## Glycine max LOC100813799 – CS domain-containing protein

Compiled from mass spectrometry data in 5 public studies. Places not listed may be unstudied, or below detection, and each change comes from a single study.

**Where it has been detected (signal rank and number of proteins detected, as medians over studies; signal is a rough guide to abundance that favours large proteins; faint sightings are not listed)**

- radicle  rank 780 of 3100 (1 study)
- alternative protein food  rank 1200 of 4300 (1 study)
- seed  rank 1100 of 3500 (1 study)
- root  rank 1700 of 5500 (1 study)
- leaf  rank 2000 of 7200 (1 study)